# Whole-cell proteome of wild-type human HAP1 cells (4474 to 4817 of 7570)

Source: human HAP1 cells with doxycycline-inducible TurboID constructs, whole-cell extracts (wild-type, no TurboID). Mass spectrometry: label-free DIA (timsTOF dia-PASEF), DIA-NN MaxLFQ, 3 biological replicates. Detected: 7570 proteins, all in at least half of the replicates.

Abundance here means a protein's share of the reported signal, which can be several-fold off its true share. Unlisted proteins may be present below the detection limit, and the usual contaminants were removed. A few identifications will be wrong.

| Symbol | Accession | Protein | Share (ppm) |
| --- | --- | --- | --- |
| CASC3 | O15234 | Protein CASC3 | 25 |
| IRF2BP2 | Q7Z5L9 | Interferon regulatory factor 2-binding protein 2 | 25 |
| TRAPPC13 | A5PLN9 | Trafficking protein particle complex subunit 13 | 25 |
| MAPKAPK3 | Q16644 | MAP kinase-activated protein kinase 3 | 25 |
| PRR3 | P79522 | Proline-rich protein 3 | 25 |
| RPTOR | Q8N122 | Regulatory-associated protein of mTOR | 25 |
| TBC1D5 | Q92609 | TBC1 domain family member 5 | 25 |
| POMK | Q9H5K3 | Protein O-mannose kinase | 25 |
| ODF2 | Q5BJF6 | Outer dense fiber protein 2 | 25 |
| GTF2H3 | Q13889 | General transcription factor IIH subunit 3 | 25 |
| DOP1B | Q9Y3R5 | Protein DOP1B | 25 |
| CEP76 | Q8TAP6 | Centrosomal protein of 76 kDa | 25 |
| WDR62 | O43379 | WD repeat-containing protein 62 | 25 |
| RB1CC1 | Q8TDY2 | RB1-inducible coiled-coil protein 1 | 25 |
| RRM2B | Q7LG56 | Ribonucleoside-diphosphate reductase subunit M2 B | 25 |
| SELENOM | Q8WWX9 | Selenoprotein M | 25 |
| TMOD2 | Q9NZR1 | Tropomodulin-2 | 25 |
| OBI1 | Q5W0B1 | ORC ubiquitin ligase 1 | 25 |
| HTRA2 | O43464 | Serine protease HTRA2, mitochondrial | 25 |
| PLEKHA7 | Q6IQ23 | Pleckstrin homology domain-containing family A member 7 | 25 |
| TBC1D24 | Q9ULP9 | TBC1 domain family member 24 | 25 |
| NUDT19 | A8MXV4 | Acyl-coenzyme A diphosphatase NUDT19 | 25 |
| SLC16A10 | Q8TF71 | Monocarboxylate transporter 10 | 25 |
| MECP2 | P51608 | Methyl-CpG-binding protein 2 | 25 |
| RFXAP | O00287 | Regulatory factor X-associated protein | 25 |
| KIN | O60870 | DNA/RNA-binding protein KIN17 | 25 |
| COG6 | Q9Y2V7 | Conserved oligomeric Golgi complex subunit 6 | 25 |
| F10 | P00742 | Coagulation factor X | 25 |
| SRCAP | Q6ZRS2 | Helicase SRCAP | 25 |
| COG1 | Q8WTW3 | Conserved oligomeric Golgi complex subunit 1 | 25 |
| CDK5RAP1 | Q96SZ6 | Mitochondrial tRNA methylthiotransferase CDK5RAP1 | 25 |
| ZDHHC20 | Q5W0Z9 | Palmitoyltransferase ZDHHC20 | 25 |
| PLEKHF1 | Q96S99 | Pleckstrin homology domain-containing family F member 1 | 25 |
| CSNK1G1 | Q9HCP0 | Casein kinase I isoform gamma-1 | 25 |
| UXT | Q9UBK9 | Protein UXT | 25 |
| ANKRD52 | Q8NB46 | Serine/threonine-protein phosphatase 6 regulatory ankyrin repeat subunit C | 25 |
| MGAT2 | Q10469 | Alpha-1,6-mannosyl-glycoprotein 2-beta-N-acetylglucosaminyltransferase | 25 |
| SENP1 | Q9P0U3 | Sentrin-specific protease 1 | 25 |
| L2HGDH | Q9H9P8 | L-2-hydroxyglutarate dehydrogenase, mitochondrial | 25 |
| CDC37L1 | Q7L3B6 | Hsp90 co-chaperone Cdc37-like 1 | 25 |
| C19orf25 | Q9UFG5 | UPF0449 protein C19orf25 | 25 |
| ABR | Q12979 | Active breakpoint cluster region-related protein | 24 |
| DTNBP1 | Q96EV8 | Dysbindin | 24 |
| PRORP | O15091 | Mitochondrial ribonuclease P catalytic subunit | 24 |
| KMT2B | Q9UMN6 | Histone-lysine N-methyltransferase 2B | 24 |
| COG5 | Q9UP83 | Conserved oligomeric Golgi complex subunit 5 | 24 |
| APPL2 | Q8NEU8 | DCC-interacting protein 13-beta | 24 |
| TRIT1 | Q9H3H1 | tRNA dimethylallyltransferase | 24 |
| TDP2 | O95551 | Tyrosyl-DNA phosphodiesterase 2 | 24 |
| TTC38 | Q5R3I4 | Tetratricopeptide repeat protein 38 | 24 |
| SH3BP4 | Q9P0V3 | SH3 domain-binding protein 4 | 24 |
| TRNAU1AP | Q9NX07 | tRNA selenocysteine 1-associated protein 1 | 24 |
| TRIM11 | Q96F44 | E3 ubiquitin-protein ligase TRIM11 | 24 |
| CHUK | O15111 | Inhibitor of nuclear factor kappa-B kinase subunit alpha | 24 |
| GRK2 | P25098 | Beta-adrenergic receptor kinase 1 | 24 |
| USP36 | Q9P275 | Ubiquitin carboxyl-terminal hydrolase 36 | 24 |
| CAMSAP3 | Q9P1Y5 | Calmodulin-regulated spectrin-associated protein 3 | 24 |
| TAF5 | Q15542 | Transcription initiation factor TFIID subunit 5 | 24 |
| ZC3H8 | Q8N5P1 | Zinc finger CCCH domain-containing protein 8 | 24 |
| ACTMAP | Q5BKX5 | Actin maturation protease | 24 |
| RAP1GAP2 | Q684P5 | Rap1 GTPase-activating protein 2 | 24 |
| USP3 | Q9Y6I4 | Ubiquitin carboxyl-terminal hydrolase 3 | 24 |
| TEAD1 | P28347 | Transcriptional enhancer factor TEF-1 | 24 |
| MSL1 | Q68DK7 | Male-specific lethal 1 homolog | 24 |
| RASA1 | P20936 | Ras GTPase-activating protein 1 | 24 |
| ATG5 | Q9H1Y0 | Autophagy protein 5 | 24 |
| PIP4K2A | P48426 | Phosphatidylinositol 5-phosphate 4-kinase type-2 alpha | 24 |
| PPCS | Q9HAB8 | Phosphopantothenate--cysteine ligase | 24 |
| CRAT | P43155 | Carnitine O-acetyltransferase | 24 |
| CAMK2G | Q13555 | Calcium/calmodulin-dependent protein kinase type II subunit gamma | 24 |
| SLC25A24 | Q6NUK1 | Mitochondrial adenyl nucleotide antiporter SLC25A24 | 24 |
| TMEM59 | Q9BXS4 | Transmembrane protein 59 | 24 |
| ATXN3 | P54252 | Ataxin-3 | 24 |
| POP4 | O95707 | Ribonuclease P protein subunit p29 | 24 |
| STX17 | P56962 | Syntaxin-17 | 24 |
| PROSER2 | Q86WR7 | Proline and serine-rich protein 2 | 24 |
| BRIP1 | Q9BX63 | Fanconi anemia group J protein | 24 |
| MAVS | Q7Z434 | Mitochondrial antiviral-signaling protein | 24 |
| MPST | P25325 | 3-mercaptopyruvate sulfurtransferase | 24 |
| METTL14 | Q9HCE5 | N(6)-adenosine-methyltransferase non-catalytic subunit METTL14 | 24 |
| POLR3H | Q9Y535 | DNA-directed RNA polymerase III subunit RPC8 | 24 |
| CEP85 | Q6P2H3 | Centrosomal protein of 85 kDa | 24 |
| WEE1 | P30291 | Wee1-like protein kinase | 24 |
| WDR91 | A4D1P6 | WD repeat-containing protein 91 | 24 |
| JADE1 | Q6IE81 | Protein Jade-1 | 24 |
| CENPM | Q9NSP4 | Centromere protein M | 24 |
| INA | Q16352 | Alpha-internexin | 24 |
| ARHGAP5 | Q13017 | Rho GTPase-activating protein 5 | 24 |
| GATB | O75879 | Glutamyl-tRNA(Gln) amidotransferase subunit B, mitochondrial | 24 |
| SH3BGRL2 | Q9UJC5 | SH3 domain-binding glutamic acid-rich-like protein 2 | 24 |
| KDM5C | P41229 | Lysine-specific demethylase 5C | 24 |
| HELZ | P42694 | Probable helicase with zinc finger domain | 24 |
| RAPH1 | Q70E73 | Ras-associated and pleckstrin homology domains-containing protein 1 | 24 |
| XRCC3 | O43542 | DNA repair protein XRCC3 | 24 |
| ZNRF2 | Q8NHG8 | E3 ubiquitin-protein ligase ZNRF2 | 24 |
| CCDC9 | Q9Y3X0 | Coiled-coil domain-containing protein 9 | 24 |
| PMS2 | P54278 | Mismatch repair endonuclease PMS2 | 24 |
| GRPEL2 | Q8TAA5 | GrpE protein homolog 2, mitochondrial | 24 |
| PHF8 | Q9UPP1 | Histone lysine demethylase PHF8 | 24 |
| SMTN | P53814 | Smoothelin | 24 |
| LONRF2 | Q1L5Z9 | LON peptidase N-terminal domain and RING finger protein 2 | 24 |
| ZNF595 | Q8IYB9 | Zinc finger protein 595 | 24 |
| PXK | Q7Z7A4 | PX domain-containing protein kinase-like protein | 24 |
| TRIOBP | Q9H2D6 | TRIO and F-actin-binding protein | 24 |
| CANT1 | Q8WVQ1 | Soluble calcium-activated nucleotidase 1 | 24 |
| ANKRD40 | Q6AI12 | Ankyrin repeat domain-containing protein 40 | 24 |
| MED14 | O60244 | Mediator of RNA polymerase II transcription subunit 14 | 24 |
| HECTD4 | Q9Y4D8 | Probable E3 ubiquitin-protein ligase HECTD4 | 24 |
| CRIP2 | P52943 | Cysteine-rich protein 2 | 24 |
| WWC2 | Q6AWC2 | Protein WWC2 | 24 |
| TFE3 | P19532 | Transcription factor E3 | 24 |
| CDC42BPA | Q5VT25 | Serine/threonine-protein kinase MRCK alpha | 24 |
| CENPK | Q9BS16 | Centromere protein K | 24 |
| ALG13 | Q9NP73 | UDP-N-acetylglucosamine transferase subunit ALG13 | 24 |
| MRPL55 | Q7Z7F7 | Large ribosomal subunit protein mL55 | 24 |
| PALM2AKAP2 | Q9Y2D5 | PALM2-AKAP2 fusion protein | 24 |
| PPIP5K2 | O43314 | Inositol hexakisphosphate and diphosphoinositol-pentakisphosphate kinase 2 | 24 |
| MRPL38 | Q96DV4 | Large ribosomal subunit protein mL38 | 24 |
| SESTD1 | Q86VW0 | SEC14 domain and spectrin repeat-containing protein 1 | 24 |
| CHMP6 | Q96FZ7 | Charged multivesicular body protein 6 | 24 |
| ACOT8 | O14734 | Acyl-coenzyme A thioesterase 8 | 24 |
| MOCS3 | O95396 | Adenylyltransferase and sulfurtransferase MOCS3 | 24 |
| TADA3 | O75528 | Transcriptional adapter 3 | 24 |
| RIPK2 | O43353 | Receptor-interacting serine/threonine-protein kinase 2 | 24 |
| HIRA | P54198 | Protein HIRA | 24 |
| KIDINS220 | Q9ULH0 | Kinase D-interacting substrate of 220 kDa | 24 |
| ARID5B | Q14865 | AT-rich interactive domain-containing protein 5B | 24 |
| PPM1F | P49593 | Protein phosphatase 1F | 24 |
| TBC1D13 | Q9NVG8 | TBC1 domain family member 13 | 24 |
| SPIRE1 | Q08AE8 | Protein spire homolog 1 | 24 |
| TTC21B | Q7Z4L5 | Tetratricopeptide repeat protein 21B | 24 |
| POC1A | Q8NBT0 | POC1 centriolar protein homolog A | 24 |
| ERGIC1 | Q969X5 | Endoplasmic reticulum-Golgi intermediate compartment protein 1 | 24 |
| TOP3A | Q13472 | DNA topoisomerase 3-alpha | 24 |
| CHCHD1 | Q96BP2 | Small ribosomal subunit protein mS37 | 24 |
| NR2F6 | P10588 | Nuclear receptor subfamily 2 group F member 6 | 24 |
| ASPM | Q8IZT6 | Abnormal spindle-like microcephaly-associated protein | 23 |
| BCS1L | Q9Y276 | Mitochondrial chaperone BCS1 | 23 |
| HIC2 | Q96JB3 | Hypermethylated in cancer 2 protein | 23 |
| USF1 | P22415 | Upstream stimulatory factor 1 | 23 |
| RELCH | Q9P260 | RAB11-binding protein RELCH | 23 |
| WAC | Q9BTA9 | WW domain-containing adapter protein with coiled-coil | 23 |
| VMA21 | Q3ZAQ7 | Vacuolar ATPase assembly integral membrane protein VMA21 | 23 |
| HMG20B | Q9P0W2 | SWI/SNF-related matrix-associated actin-dependent regulator of chromatin subfamily E member 1-related | 23 |
| RMI2 | Q96E14 | RecQ-mediated genome instability protein 2 | 23 |
| USP22 | Q9UPT9 | Ubiquitin carboxyl-terminal hydrolase 22 | 23 |
| CASTOR2 | A6NHX0 | Cytosolic arginine sensor for mTORC1 subunit 2 | 23 |
| FPGT | O14772 | Fucose-1-phosphate guanylyltransferase | 23 |
| LRRC42 | Q9Y546 | Leucine-rich repeat-containing protein 42 | 23 |
| PTPN13 | Q12923 | Tyrosine-protein phosphatase non-receptor type 13 | 23 |
| VPS35L | Q7Z3J2 | VPS35 endosomal protein-sorting factor-like | 23 |
| ZCCHC3 | Q9NUD5 | Zinc finger CCHC domain-containing protein 3 | 23 |
| FBXO7 | Q9Y3I1 | F-box only protein 7 | 23 |
| ST6GAL1 | P15907 | Beta-galactoside alpha-2,6-sialyltransferase 1 | 23 |
| FAM111B | Q6SJ93 | Serine protease FAM111B | 23 |
| PNPO | Q9NVS9 | Pyridoxine-5'-phosphate oxidase | 23 |
| LAPTM4B | Q86VI4 | Lysosomal-associated transmembrane protein 4B | 23 |
| INPP5B | P32019 | Type II inositol 1,4,5-trisphosphate 5-phosphatase | 23 |
| UCK1 | Q9HA47 | Uridine-cytidine kinase 1 | 23 |
| ING3 | Q9NXR8 | Inhibitor of growth protein 3 | 23 |
| TFAP2C | Q92754 | Transcription factor AP-2 gamma | 23 |
| PHF2 | O75151 | Lysine-specific demethylase PHF2 | 23 |
| ORC1 | Q13415 | Origin recognition complex subunit 1 | 23 |
| PPHLN1 | Q8NEY8 | Periphilin-1 | 23 |
| DHRS11 | Q6UWP2 | Dehydrogenase/reductase SDR family member 11 | 23 |
| ALPL | P05186 | Alkaline phosphatase, tissue-nonspecific isozyme | 23 |
| BID | P55957 | BH3-interacting domain death agonist | 23 |
| SYNM | O15061 | Synemin | 23 |
| SLC27A4 | Q6P1M0 | Long-chain fatty acid transport protein 4 | 23 |
| STK25 | O00506 | Serine/threonine-protein kinase 25 | 23 |
| LGALS8 | O00214 | Galectin-8 | 23 |
| MCU | Q8NE86 | Calcium uniporter protein, mitochondrial | 23 |
| ARL15 | Q9NXU5 | ADP-ribosylation factor-like protein 15 | 23 |
| ADAT3 | Q96EY9 | Probable inactive tRNA-specific adenosine deaminase-like protein 3 | 23 |
| DMAP1 | Q9NPF5 | DNA methyltransferase 1-associated protein 1 | 23 |
| ZNF280C | Q8ND82 | Zinc finger protein 280C | 23 |
| PIP5K1A | Q99755 | Phosphatidylinositol 4-phosphate 5-kinase type-1 alpha | 23 |
| WIPI2 | Q9Y4P8 | WD repeat domain phosphoinositide-interacting protein 2 | 23 |
| C1orf50 | Q9BV19 | Uncharacterized protein C1orf50 | 23 |
| ACAD8 | Q9UKU7 | Isobutyryl-CoA dehydrogenase, mitochondrial | 23 |
| C1orf198 | Q9H425 | Uncharacterized protein C1orf198 | 23 |
| ZNF24 | P17028 | Zinc finger protein 24 | 23 |
| NAA30 | Q147X3 | N-alpha-acetyltransferase 30 | 23 |
| PTPMT1 | Q8WUK0 | Phosphatidylglycerophosphatase and protein-tyrosine phosphatase 1 | 23 |
| KCTD3 | Q9Y597 | BTB/POZ domain-containing protein KCTD3 | 23 |
| TRABD | Q9H4I3 | TraB domain-containing protein | 23 |
| PRMT6 | Q96LA8 | Protein arginine N-methyltransferase 6 | 23 |
| PIBF1 | Q8WXW3 | Progesterone-induced-blocking factor 1 | 23 |
| CTU1 | Q7Z7A3 | Cytoplasmic tRNA 2-thiolation protein 1 | 23 |
| ITGA6 | P23229 | Integrin alpha-6 | 23 |
| R3HCC1 | Q9Y3T6 | R3H and coiled-coil domain-containing protein 1 | 23 |
| STAG1 | Q8WVM7 | Cohesin subunit SA-1 | 23 |
| MORC3 | Q14149 | MORC family CW-type zinc finger protein 3 | 23 |
| UNG | P13051 | Uracil-DNA glycosylase | 23 |
| ACYP1 | P07311 | Acylphosphatase-1 | 23 |
| DPH6 | Q7L8W6 | Diphthine--ammonia ligase | 23 |
| PREB | Q9HCU5 | Guanine nucleotide-exchange factor SEC12 | 23 |
| SYNGR1 | O43759 | Synaptogyrin-1 | 23 |
| SMPD4 | Q9NXE4 | Sphingomyelin phosphodiesterase 4 | 23 |
| VPS37C | A5D8V6 | Vacuolar protein sorting-associated protein 37C | 23 |
| FAM168A | Q92567 | Protein FAM168A | 23 |
| GCC1 | Q96CN9 | GRIP and coiled-coil domain-containing protein 1 | 23 |
| CWC25 | Q9NXE8 | Pre-mRNA-splicing factor CWC25 homolog | 23 |
| BRPF3 | Q9ULD4 | Bromodomain and PHD finger-containing protein 3 | 23 |
| SKIL | P12757 | Ski-like protein | 23 |
| PRUNE1 | Q86TP1 | Exopolyphosphatase PRUNE1 | 23 |
| NUDT15 | Q9NV35 | Nucleotide triphosphate diphosphatase NUDT15 | 23 |
| INPP4A | Q96PE3 | Inositol polyphosphate-4-phosphatase type I A | 23 |
| CDK11A | Q9UQ88 | Cyclin-dependent kinase 11A | 23 |
| AGRN | O00468 | Agrin | 23 |
| KLC3 | Q6P597 | Kinesin light chain 3 | 23 |
| HMBOX1 | Q6NT76 | Homeobox-containing protein 1 | 23 |
| VPS37A | Q8NEZ2 | Vacuolar protein sorting-associated protein 37A | 23 |
| CASP2 | P42575 | Caspase-2 | 23 |
| ZBTB10 | Q96DT7 | Zinc finger and BTB domain-containing protein 10 | 23 |
| STMN3 | Q9NZ72 | Stathmin-3 | 23 |
| TRIM16 | O95361 | Tripartite motif-containing protein 16 | 23 |
| C2orf49 | Q9BVC5 | Ashwin | 23 |
| CTNNBIP1 | Q9NSA3 | Beta-catenin-interacting protein 1 | 23 |
| EIF4ENIF1 | Q9NRA8 | Eukaryotic translation initiation factor 4E transporter | 23 |
| ARFIP2 | P53365 | Arfaptin-2 | 23 |
| CD9 | P21926 | CD9 antigen | 23 |
| SIKE1 | Q9BRV8 | Suppressor of IKBKE 1 | 23 |
| NF2 | P35240 | Merlin | 23 |
| IGFBP2 | P18065 | Insulin-like growth factor-binding protein 2 | 23 |
| FGFR2 | P21802 | Fibroblast growth factor receptor 2 | 23 |
| ALKBH2 | Q6NS38 | DNA oxidative demethylase ALKBH2 | 23 |
| DCAF11 | Q8TEB1 | DDB1- and CUL4-associated factor 11 | 23 |
| DGUOK | Q16854 | Deoxyguanosine kinase, mitochondrial | 23 |
| NKTR | P30414 | NK-tumor recognition protein | 23 |
| SETD2 | Q9BYW2 | Histone-lysine N-methyltransferase SETD2 | 23 |
| NRP1 | O14786 | Neuropilin-1 | 23 |
| ERI3 | O43414 | ERI1 exoribonuclease 3 | 23 |
| WWP2 | O00308 | NEDD4-like E3 ubiquitin-protein ligase WWP2 | 23 |
| FUNDC2 | Q9BWH2 | FUN14 domain-containing protein 2 | 23 |
| CRLF3 | Q8IUI8 | Cytokine receptor-like factor 3 | 23 |
| BRAP | Q7Z569 | BRCA1-associated protein | 22 |
| CLIP2 | Q9UDT6 | CAP-Gly domain-containing linker protein 2 | 22 |
| LIPA | P38571 | Lysosomal acid lipase/cholesteryl ester hydrolase | 22 |
| BEND3 | Q5T5X7 | BEN domain-containing protein 3 | 22 |
| RAB9A | P51151 | Ras-related protein Rab-9A | 22 |
| FBXO11 | Q86XK2 | F-box only protein 11 | 22 |
| E2F5 | Q15329 | Transcription factor E2F5 | 22 |
| NSMCE4A | Q9NXX6 | Non-structural maintenance of chromosomes element 4 homolog A | 22 |
| RAF1 | P04049 | RAF proto-oncogene serine/threonine-protein kinase | 22 |
| CHD1L | Q86WJ1 | Chromodomain-helicase-DNA-binding protein 1-like | 22 |
| WDR47 | O94967 | WD repeat-containing protein 47 | 22 |
| NOA1 | Q8NC60 | Nitric oxide-associated protein 1 | 22 |
| SATB1 | Q01826 | DNA-binding protein SATB1 | 22 |
| ITSN2 | Q9NZM3 | Intersectin-2 | 22 |
| CNOT11 | Q9UKZ1 | CCR4-NOT transcription complex subunit 11 | 22 |
| OXNAD1 | Q96HP4 | Oxidoreductase NAD-binding domain-containing protein 1 | 22 |
| CIBAR1 | A1XBS5 | CBY1-interacting BAR domain-containing protein 1 | 22 |
| MAPK12 | P53778 | Mitogen-activated protein kinase 12 | 22 |
| POLR3E | Q9NVU0 | DNA-directed RNA polymerase III subunit RPC5 | 22 |
| DPH2 | Q9BQC3 | 2-(3-amino-3-carboxypropyl)histidine synthase subunit 2 | 22 |
| RABL3 | Q5HYI8 | Rab-like protein 3 | 22 |
| PALM | O75781 | Paralemmin-1 | 22 |
| PNMA2 | Q9UL42 | Paraneoplastic antigen Ma2 | 22 |
| ERGIC2 | Q96RQ1 | Endoplasmic reticulum-Golgi intermediate compartment protein 2 | 22 |
| CMIP | Q8IY22 | C-Maf-inducing protein | 22 |
| SPNS1 | Q9H2V7 | Protein spinster homolog 1 | 22 |
| RIOX2 | Q8IUF8 | Ribosomal oxygenase 2 | 22 |
| FBXL18 | Q96ME1 | F-box/LRR-repeat protein 18 | 22 |
| MRPS18A | Q9NVS2 | Large ribosomal subunit protein mL66 | 22 |
| PPP2R2D | Q66LE6 | Serine/threonine-protein phosphatase 2A 55 kDa regulatory subunit B delta isoform | 22 |
| B4GAT1 | O43505 | Beta-1,4-glucuronyltransferase 1 | 22 |
| ITPKA | P23677 | Inositol-trisphosphate 3-kinase A | 22 |
| RAB11FIP5 | Q9BXF6 | Rab11 family-interacting protein 5 | 22 |
| LPP | Q93052 | Lipoma-preferred partner | 22 |
| FIBP | O43427 | Acidic fibroblast growth factor intracellular-binding protein | 22 |
| PTPRJ | Q12913 | Receptor-type tyrosine-protein phosphatase eta | 22 |
| USP28 | Q96RU2 | Ubiquitin carboxyl-terminal hydrolase 28 | 22 |
| PRELID3B | Q9Y3B1 | PRELI domain containing protein 3B | 22 |
| TENM3 | Q9P273 | Teneurin-3 | 22 |
| BAK1 | Q16611 | Bcl-2 homologous antagonist/killer | 22 |
| YIPF5 | Q969M3 | Protein YIPF5 | 22 |
| GSKIP | Q9P0R6 | GSK3B-interacting protein | 22 |
| ERGIC3 | Q9Y282 | Endoplasmic reticulum-Golgi intermediate compartment protein 3 | 22 |
| TBC1D10B | Q4KMP7 | TBC1 domain family member 10B | 22 |
| FLCN | Q8NFG4 | Folliculin | 22 |
| NDUFA7 | O95182 | NADH dehydrogenase [ubiquinone] 1 alpha subcomplex subunit 7 | 22 |
| OTUD5 | Q96G74 | OTU domain-containing protein 5 | 22 |
| SNX8 | Q9Y5X2 | Sorting nexin-8 | 22 |
| MDK | P21741 | Midkine | 22 |
| ARFRP1 | Q13795 | ADP-ribosylation factor-related protein 1 | 22 |
| E2F4 | Q16254 | Transcription factor E2F4 | 22 |
| TDRD3 | Q9H7E2 | Tudor domain-containing protein 3 | 22 |
| SH3KBP1 | Q96B97 | SH3 domain-containing kinase-binding protein 1 | 22 |
| RPP38 | P78345 | Ribonuclease P protein subunit p38 | 22 |
| MEF2C | Q06413 | Myocyte-specific enhancer factor 2C | 22 |
| SFXN4 | Q6P4A7 | Sideroflexin-4 | 22 |
| ATE1 | O95260 | Arginyl-tRNA--protein transferase 1 | 22 |
| PISD | Q9UG56 | Phosphatidylserine decarboxylase proenzyme, mitochondrial | 22 |
| LENG8 | Q96PV6 | Leukocyte receptor cluster member 8 | 22 |
| BMPR1A | P36894 | Bone morphogenetic protein receptor type-1A | 22 |
| ATP6V0A2 | Q9Y487 | V-type proton ATPase 116 kDa subunit a 2 | 22 |
| N4BP1 | O75113 | NEDD4-binding protein 1 | 22 |
| DCAF5 | Q96JK2 | DDB1- and CUL4-associated factor 5 | 22 |
| PPP6R2 | O75170 | Serine/threonine-protein phosphatase 6 regulatory subunit 2 | 22 |
| TCEAL3 | Q969E4 | Transcription elongation factor A protein-like 3 | 22 |
| MKS1 | Q9NXB0 | Tectonic-like complex member MKS1 | 22 |
| WDR13 | Q9H1Z4 | WD repeat-containing protein 13 | 22 |
| RNF220 | Q5VTB9 | E3 ubiquitin-protein ligase RNF220 | 22 |
| FRMD8 | Q9BZ67 | FERM domain-containing protein 8 | 22 |
| ESCO2 | Q56NI9 | N-acetyltransferase ESCO2 | 22 |
| MIS18BP1 | Q6P0N0 | Mis18-binding protein 1 | 22 |
| MIER1 | Q8N108 | Mesoderm induction early response protein 1 | 22 |
| ITGAV | P06756 | Integrin alpha-V | 22 |
| UBE3D | Q7Z6J8 | E3 ubiquitin-protein ligase E3D | 22 |
| ARHGAP10 | A1A4S6 | Rho GTPase-activating protein 10 | 22 |
| DDHD1 | Q8NEL9 | Phospholipase DDHD1 | 22 |
| NSMAF | Q92636 | Protein FAN | 22 |
| WRN | Q14191 | Bifunctional 3'-5' exonuclease/ATP-dependent helicase WRN | 22 |
| CDK12 | Q9NYV4 | Cyclin-dependent kinase 12 | 22 |
| SINHCAF | Q9NP50 | SIN3-HDAC complex-associated factor | 22 |
| MPZL1 | O95297 | Myelin protein zero-like protein 1 | 22 |
| MAPT | P10636 | Microtubule-associated protein tau | 22 |
| CERK | Q8TCT0 | Ceramide kinase | 22 |
| PLEKHA3 | Q9HB20 | Pleckstrin homology domain-containing family A member 3 | 22 |
| OPTN | Q96CV9 | Optineurin | 22 |
| PC | P11498 | Pyruvate carboxylase, mitochondrial | 22 |
| ZNF830 | Q96NB3 | Zinc finger protein 830 | 22 |
| B3GAT3 | O94766 | Galactosylgalactosylxylosylprotein 3-beta-glucuronosyltransferase 3 | 22 |
| RETSAT | Q6NUM9 | All-trans-retinol 13,14-reductase | 22 |
| CDC7 | O00311 | Cell division cycle 7-related protein kinase | 22 |
| PIAS2 | O75928 | E3 SUMO-protein ligase PIAS2 | 22 |
| RBMS1 | P29558 | RNA-binding motif, single-stranded-interacting protein 1 | 22 |
| BBS4 | Q96RK4 | BBSome complex member BBS4 | 22 |
| PLXNA1 | Q9UIW2 | Plexin-A1 | 22 |
| ARG2 | P78540 | Arginase-2, mitochondrial | 22 |
| RANBP10 | Q6VN20 | Ran-binding protein 10 | 22 |
| KIRREL1 | Q96J84 | Kin of IRRE-like protein 1 | 22 |
| MTO1 | Q9Y2Z2 | 5-taurinomethyluridine-[tRNA] synthase subunit MTO1, mitochondrial | 22 |
| SQLE | Q14534 | Squalene monooxygenase | 22 |
| ABHD11 | Q8NFV4 | sn-1-specific diacylglycerol lipase ABHD11 | 22 |
| FHIP2A | Q5W0V3 | FHF complex subunit HOOK interacting protein 2A | 22 |
| UBXN4 | Q92575 | UBX domain-containing protein 4 | 22 |
| PAXIP1 | Q6ZW49 | PAX-interacting protein 1 | 22 |
| TMEM214 | Q6NUQ4 | Transmembrane protein 214 | 22 |
| SAMD4B | Q5PRF9 | Protein Smaug homolog 2 | 22 |
| SNX33 | Q8WV41 | Sorting nexin-33 | 21 |
| ZGPAT | Q8N5A5 | Zinc finger CCCH-type with G patch domain-containing protein | 21 |
| DYNC2H1 | Q8NCM8 | Cytoplasmic dynein 2 heavy chain 1 | 21 |